Protein content of extracellular vesicles released by cultured primary human vascular smooth muscle cells [1-186 of 745]

Primary human vascular smooth muscle cells were kept for 24 hours in serum-free medium. The vesicles they released were collected from this conditioned medium by differential ultracentrifugation, ending with a 142,000 g pellet. The material combines vesicles from proliferating cells, from cells pushed into premature senescence by a single dose of hydrogen peroxide, and from cells passaged until replicative senescence. Senescent cells release a secretory mix, the senescence-associated secretory phenotype, which includes vesicles as well as soluble factors.

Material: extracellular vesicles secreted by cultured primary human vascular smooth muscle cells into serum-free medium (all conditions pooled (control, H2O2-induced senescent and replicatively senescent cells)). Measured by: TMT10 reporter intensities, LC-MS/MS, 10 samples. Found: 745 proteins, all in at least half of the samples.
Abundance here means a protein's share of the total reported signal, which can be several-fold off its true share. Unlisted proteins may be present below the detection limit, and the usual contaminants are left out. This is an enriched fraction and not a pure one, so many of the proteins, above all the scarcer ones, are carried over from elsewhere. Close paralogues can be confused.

gene_name	accession	name	share (%)	usual_location
COL6A3	P12111	Collagen alpha-3(VI) chain	3.5	secreted and extracellular space
FN1	P02751	Fibronectin	3	secreted and extracellular space
FLNA	P21333	Filamin-A	1.8	cytoplasm and cell cortex
COL12A1	Q99715	Collagen alpha-1(XII) chain	1.8	secreted and extracellular space
COL1A1	P02452	Collagen alpha-1(I) chain	1.7	secreted and extracellular space
MYH9	P35579	Myosin-9	1.4	cytoplasm and cytoskeleton
AHNAK	Q09666	Neuroblast differentiation-associated protein AHNAK	1.2	nucleus
ACTB	P60709	Actin, cytoplasmic 1	1.1	cytoplasm and cytoskeleton
COL1A2	P08123	Collagen alpha-2(I) chain	1.1	secreted and extracellular space
PLEC	Q15149	Plectin	1.1	cytoplasm and cytoskeleton
VIM	P08670	Vimentin	1.1	cytoplasm and cytoskeleton
DYNC1H1	Q14204	Cytoplasmic dynein 1 heavy chain 1	1.1	cytoplasm and cytoskeleton
HSPG2	P98160	Basement membrane-specific heparan sulfate proteoglycan core protein	1.1	secreted and extracellular space
ANXA2/ANXA2P2	P07355	Annexin A2	0.99	secreted and extracellular space
LAMA4	Q16363	Laminin subunit alpha-4	0.98	secreted and extracellular space
LAMC1	P11047	Laminin subunit gamma-1	0.93	secreted and extracellular space
LAMB1	P07942	Laminin subunit beta-1	0.87	secreted and extracellular space
THBS1	P07996	Thrombospondin-1	0.81	secreted and cell surface
COL6A1	P12109	Collagen alpha-1(VI) chain	0.8	secreted and extracellular space
TLN1	Q9Y490	Talin-1	0.77	cell projection and ruffle membrane
SERPINE1	P05121	Plasminogen activator inhibitor 1	0.74	secreted
ANXA6	P08133	Annexin A6	0.7	cytoplasm and melanosome
FLNC	Q14315	Filamin-C	0.68	cytoplasm and membrane
ACTN4	O43707	Alpha-actinin-4	0.65	nucleus and cytoplasm
LRP1	Q07954	Prolow-density lipoprotein receptor-related protein 1	0.62	cell membrane and membrane
ANPEP	P15144	Aminopeptidase N	0.61	cell membrane
LAMB2	P55268	Laminin subunit beta-2	0.6	secreted and extracellular space
HSP90B1	P14625	Endoplasmin	0.57	endoplasmic reticulum and sarcoplasmic reticulum lumen
HSPA5	P11021	Endoplasmic reticulum chaperone BiP	0.56	endoplasmic reticulum and melanosome
CLTC	Q00610	Clathrin heavy chain 1	0.56	cytoplasmic vesicle membrane and membrane
HSPA8	P11142	Heat shock cognate 71 kDa protein	0.56	cytoplasm and melanosome
C3	P01024	Complement C3	0.54	secreted and cell surface
PKM	P14618	Pyruvate kinase PKM	0.53	cytoplasm and nucleus
ITGB1	P05556	Integrin beta-1	0.53	cell membrane and cell projection
P4HB	P07237	Protein disulfide-isomerase	0.52	endoplasmic reticulum and melanosome
COL6A2	P12110	Collagen alpha-2(VI) chain	0.51	secreted and extracellular space
TUBB	P07437	Tubulin beta chain	0.5	cytoplasm and cytoskeleton
CKAP4	Q07065	Cytoskeleton-associated protein 4	0.5	endoplasmic reticulum and cell membrane
UBB	Q3MIH3	Ubiquitin-60S ribosomal protein L40	0.49	
VCAN	P13611	Versican core protein	0.48	secreted and extracellular space
HSP90AB1	P08238	Heat shock protein HSP 90-beta	0.48	cytoplasm and melanosome
THBS2	P35442	Thrombospondin-2	0.48	
GAPDH	P04406	Glyceraldehyde-3-phosphate dehydrogenase	0.48	cytoplasm and cytosol
ALDOA	P04075	Fructose-bisphosphate aldolase A	0.47	cytoplasm and myofibril
TGFBI	Q15582	Transforming growth factor-beta-induced protein ig-h3	0.46	secreted and extracellular space
ACTN1	P12814	Alpha-actinin-1	0.46	cytoplasm and cytoskeleton
CCT8	P50990	T-complex protein 1 subunit theta	0.45	cytoplasm and cytoskeleton
FLNB	O75369	Filamin-B	0.44	cytoplasm and cell cortex
LGALS3BP	Q08380	Galectin-3-binding protein	0.44	secreted and extracellular space
TUBA1B	P68363	Tubulin alpha-1B chain	0.43	cytoplasm and cytoskeleton
MSN	P26038	Moesin	0.43	cell membrane and cytoplasm
PDCD6IP	Q8WUM4	Programmed cell death 6-interacting protein	0.43	cytoplasm and cytosol
PXDN	Q92626	Peroxidasin homolog	0.43	secreted and extracellular space
COL3A1	P02461	Collagen alpha-1(III) chain	0.42	secreted and extracellular space
ENO1	P06733	Alpha-enolase	0.41	cytoplasm and cell membrane
ANXA5	P08758	Annexin A5	0.4	
VCL	P18206	Vinculin	0.4	cell membrane and cell junction
PTGFRN	Q9P2B2	Prostaglandin F2 receptor negative regulator	0.39	endoplasmic reticulum and Golgi
CCT2	P78371	T-complex protein 1 subunit beta	0.38	cytoplasm
EEF1A1P5/EEF1A1	Q5VTE0	Putative elongation factor 1-alpha-like 3	0.37	cytoplasm
MVP	Q14764	Major vault protein	0.37	cytoplasm and nucleus
MYOF	Q9NZM1	Myoferlin	0.37	cell membrane and nucleus
NT5E	P21589	5'-nucleotidase	0.37	cell membrane
MMP2	P08253	72 kDa type IV collagenase	0.36	secreted and extracellular space
RPS3	P23396	Small ribosomal subunit protein uS3	0.35	cytoplasm and nucleus
ANXA1	P04083	Annexin A1	0.35	nucleus and cytoplasm
ATP1A1	P05023	Sodium/potassium-transporting ATPase subunit alpha-1	0.34	cell membrane and basolateral cell membrane
POSTN	Q15063	Periostin	0.34	Golgi and secreted
SPTBN1	Q01082	Spectrin beta chain, non-erythrocytic 1	0.34	cytoplasm and cytoskeleton
ACTA1/ACTC1/ACTA2/…	P68133	Actin, alpha skeletal muscle	0.33	cytoplasm and cytoskeleton
CCT7	Q99832	T-complex protein 1 subunit eta	0.32	cytoplasm
SPTAN1	Q13813	Spectrin alpha chain, non-erythrocytic 1	0.31	cytoplasm and cytoskeleton
ITGA2	P17301	Integrin alpha-2	0.3	membrane
RPS6	P62753	Small ribosomal subunit protein eS6	0.3	cytoplasm and nucleus
EDIL3	O43854	EGF-like repeat and discoidin I-like domain-containing protein 3	0.29	secreted
RPS2	P15880	Small ribosomal subunit protein uS5	0.27	cytoplasm and nucleus
BASP1	P80723	Brain acid soluble protein 1	0.27	cell membrane and cell projection
NID2	Q14112	Nidogen-2	0.27	secreted and extracellular space
PAPPA	Q13219	Pappalysin-1	0.27	secreted
MMP1	P03956	Interstitial collagenase	0.26	secreted and extracellular space
CALU	O43852	Calumenin	0.26	endoplasmic reticulum and Golgi
RPSA	P08865	Small ribosomal subunit protein uS2	0.26	cell membrane and cytoplasm
RPS8	P62241	Small ribosomal subunit protein eS8	0.26	cytoplasm and membrane
CCT5	P48643	T-complex protein 1 subunit epsilon	0.25	cytoplasm and cytoskeleton
BSG	P35613	Basigin	0.25	melanosome and cell membrane
EPRS1	P07814	Bifunctional glutamate/proline--tRNA ligase	0.25	cytoplasm and cytosol
CFL1	P23528	Cofilin-1	0.25	nucleus and cytoplasm
RPL4	P36578	Large ribosomal subunit protein uL4	0.25	cytoplasm
LDHA	P00338	L-lactate dehydrogenase A chain	0.24	cytoplasm
TCP1	P17987	T-complex protein 1 subunit alpha	0.24	cytoplasm and cytosol
KIF5B	P33176	Kinesin-1 heavy chain	0.24	cytoplasm and cytoskeleton
FASN	P49327	Fatty acid synthase	0.24	cytoplasm and melanosome
ITGAV	P06756	Integrin alpha-V	0.24	cell membrane and cell junction
FTH1	P02794	Ferritin heavy chain	0.24	cytoplasm and lysosome
ATP2B4	P23634	Plasma membrane calcium-transporting ATPase 4	0.24	cell membrane and cell projection
EMILIN1	Q9Y6C2	EMILIN-1	0.23	secreted and extracellular space
H4C1	P62805	Histone H4	0.23	nucleus and chromosome
PGK1	P00558	Phosphoglycerate kinase 1	0.23	cytoplasm and cytosol
IQGAP1	P46940	Ras GTPase-activating-like protein IQGAP1	0.23	cell membrane and nucleus
AGRN	O00468	Agrin	0.22	secreted and extracellular space
DPP4	P27487	Dipeptidyl peptidase 4	0.22	secreted and cell membrane
CCT4	P50991	T-complex protein 1 subunit delta	0.22	cytoplasm and melanosome
CCT3	P49368	T-complex protein 1 subunit gamma	0.22	cytoplasm
RACK1	P63244	Small ribosomal subunit protein RACK1	0.22	cell membrane and cytoplasm
PDIA3	P30101	Protein disulfide-isomerase A3	0.22	endoplasmic reticulum and melanosome
YWHAZ	P63104	14-3-3 protein zeta/delta	0.21	cytoplasm and melanosome
RPS3A	P61247	Small ribosomal subunit protein eS1	0.21	cytoplasm and nucleus
CALM3/CALM2/CALM1	P0DP25	Calmodulin-3	0.21	cytoplasm and cytoskeleton
CCT6A	P40227	T-complex protein 1 subunit zeta	0.21	cytoplasm
PTX3	P26022	Pentraxin-related protein PTX3	0.21	secreted
UGP2	Q16851	UTP--glucose-1-phosphate uridylyltransferase	0.21	cytoplasm
RPL17	P18621	Large ribosomal subunit protein uL22	0.2	cytoplasm
PSMA1	P25786	Proteasome subunit alpha type-1	0.2	cytoplasm and nucleus
RPS11	P62280	Small ribosomal subunit protein uS17	0.2	cytoplasm and nucleus
LDHB	P07195	L-lactate dehydrogenase B chain	0.2	cytoplasm and mitochondrion
PRDX1	Q06830	Peroxiredoxin-1	0.2	cytoplasm and melanosome
PSMD2	Q13200	26S proteasome non-ATPase regulatory subunit 2	0.2	
RPLP2	P05387	Large ribosomal subunit protein P2	0.19	
RPS7	P62081	Small ribosomal subunit protein eS7	0.19	cytoplasm and cytoskeleton
VAT1	Q99536	Synaptic vesicle membrane protein VAT-1 homolog	0.19	cytoplasm and mitochondrion
CACNA2D1	P54289	Voltage-dependent calcium channel subunit alpha-2/delta-1	0.19	membrane and cell membrane
ACLY	P53396	ATP-citrate synthase	0.19	cytoplasm and cytosol
CTNNA1	P35221	Catenin alpha-1	0.19	cytoplasm and cytoskeleton
RPL5	P46777	Large ribosomal subunit protein uL18	0.19	cytoplasm and nucleus
SLC1A5	Q15758	Neutral amino acid transporter B(0)	0.19	cell membrane and melanosome
LOXL2	Q9Y4K0	Lysyl oxidase homolog 2	0.19	secreted and extracellular space
VCP	P55072	Transitional endoplasmic reticulum ATPase	0.19	cytoplasm and cytosol
SPARC	P09486	SPARC	0.19	secreted and extracellular space
TGM2	P21980	Protein-glutamine gamma-glutamyltransferase 2	0.19	cytoplasm and cytosol
HSP90AA1	P07900	Heat shock protein HSP 90-alpha	0.18	nucleus and cytoplasm
MARCKS	P29966	Myristoylated alanine-rich C-kinase substrate	0.18	cell membrane and cytoplasm
YWHAE	P62258	14-3-3 protein epsilon	0.18	nucleus and cytoplasm
C1S	P09871	Complement C1s subcomponent	0.18	secreted and cell surface
HSPB1	P04792	Heat shock protein beta-1	0.18	cytoplasm and nucleus
CEMIP	Q8WUJ3	Cell migration-inducing and hyaluronan-binding protein	0.18	nucleus and cytoplasm
CALD1	Q05682	Caldesmon	0.18	cytoplasm and cytoskeleton
TPP2	P29144	Tripeptidyl-peptidase 2	0.18	cytoplasm and nucleus
EHD2	Q9NZN4	EH domain-containing protein 2	0.17	cell membrane and membrane
CANX	P27824	Calnexin	0.17	endoplasmic reticulum and mitochondrion
LAMA5	O15230	Laminin subunit alpha-5	0.17	secreted and extracellular space
HSPA1B/HSPA1A	P0DMV9	Heat shock 70 kDa protein 1B	0.17	cytoplasm and cytoskeleton
PSMC2	P35998	26S proteasome regulatory subunit 7	0.17	cytoplasm
RPS4X/RPS4Y1/RPS4Y2	P62701	Small ribosomal subunit protein eS4, X isoform	0.17	cytoplasm and nucleus
EEF2	P13639	Elongation factor 2	0.17	cytoplasm and nucleus
PDIA4	P13667	Protein disulfide-isomerase A4	0.17	endoplasmic reticulum and melanosome
RPS19	P39019	Small ribosomal subunit protein eS19	0.16	cytoplasm and nucleus
RAN	P62826	GTP-binding nuclear protein Ran	0.16	nucleus and cytoplasm
ABI3BP	Q7Z7G0	Target of Nesh-SH3	0.16	secreted
SDCBP	O00560	Syntenin-1	0.16	cell junction and focal adhesion
RPS13	P62277	Small ribosomal subunit protein uS15	0.16	cytoplasm and nucleus
CD44	P16070	CD44 antigen	0.16	cell membrane and cell projection
PLOD1	Q02809	Procollagen-lysine,2-oxoglutarate 5-dioxygenase 1	0.16	rough endoplasmic reticulum membrane
RPL6	Q02878	Large ribosomal subunit protein eL6	0.16	cytoplasm and cytosol
WDR1	O75083	WD repeat-containing protein 1	0.16	cytoplasm and cytoskeleton
GANAB	Q14697	Neutral alpha-glucosidase AB	0.16	endoplasmic reticulum and Golgi
PFKP	Q01813	ATP-dependent 6-phosphofructokinase, platelet type	0.16	cytoplasm
RAB1A	P62820	Ras-related protein Rab-1A	0.16	Golgi and endoplasmic reticulum
HEL-S-273	V9HW25	Epididymis secretory protein Li 273	0.15	
PSMA7	O14818	Proteasome subunit alpha type-7	0.15	cytoplasm and nucleus
TPM4	P67936	Tropomyosin alpha-4 chain	0.15	cytoplasm and cytoskeleton
CLIC1	O00299	Chloride intracellular channel protein 1	0.15	nucleus and cytoplasm
MYL6	P60660	Myosin light polypeptide 6	0.15	
MME	P08473	Neprilysin	0.15	cell membrane
SND1	Q7KZF4	Staphylococcal nuclease domain-containing protein 1	0.15	cytoplasm and nucleus
PSMA5	P28066	Proteasome subunit alpha type-5	0.15	cytoplasm and nucleus
TPM3	A0A087WWU8	Tropomyosin 3	0.15	
PSMD1	Q99460	26S proteasome non-ATPase regulatory subunit 1	0.15	
RPS9	P46781	Small ribosomal subunit protein uS4	0.15	cytoplasm and nucleus
NID1	P14543	Nidogen-1	0.15	secreted and extracellular space
TIMP2	P16035	Metalloproteinase inhibitor 2	0.14	secreted
H1-5	P16401	Histone H1.5	0.14	nucleus and chromosome
PSMC1	P62191	26S proteasome regulatory subunit 4	0.14	cytoplasm and nucleus
PPIA	P62937	Peptidyl-prolyl cis-trans isomerase A	0.14	cytoplasm and secreted
COL5A1	P20908	Collagen alpha-1(V) chain	0.14	secreted and extracellular space
MFGE8	Q08431	Lactadherin	0.14	membrane and secreted
SLC3A2	P08195	Amino acid transporter heavy chain SLC3A2	0.14	apical cell membrane and cell membrane
RPS14	P62263	Small ribosomal subunit protein uS11	0.14	cytoplasm and nucleus
TMSB4X	P62328	Thymosin beta-4	0.14	cytoplasm and cytoskeleton
TAGLN	Q01995	Transgelin	0.14	cytoplasm
CDCP1	Q9H5V8	CUB domain-containing protein 1	0.14	cell membrane and secreted
RFTN1	Q14699	Raftlin	0.13	cell membrane and cytoplasm
H2BC14/H2BC15	Q99879	Histone H2B type 1-M	0.13	nucleus and chromosome
MYO1C	O00159	Unconventional myosin-Ic	0.13	cytoplasm and nucleus
RARS1	P54136	Arginine--tRNA ligase, cytoplasmic	0.13	cytoplasm and cytosol
BCAP31	P51572	B-cell receptor-associated protein 31	0.13	endoplasmic reticulum
PDIA6	Q15084	Protein disulfide-isomerase A6	0.13	endoplasmic reticulum and cell membrane

Extracellular matrix proteins lead the list: collagens VI, I and XII, fibronectin, perlecan (HSPG2), versican and laminin chains. Smooth muscle cells secrete these in large amounts, and matrix can co-sediment with vesicles in an ultracentrifuge pellet, so this is a crude vesicle fraction. Vesicle-associated proteins such as annexins A2 and A6, clathrin heavy chain, integrin beta-1 and flotillin-2 are also present, along with secreted senescence-linked factors like thrombospondin-1 and plasminogen activator inhibitor 1. Values are each protein's share of total reporter intensity, not absolute amounts. The replicates are repeated cultures of commercially obtained cells rather than cells from separate donors.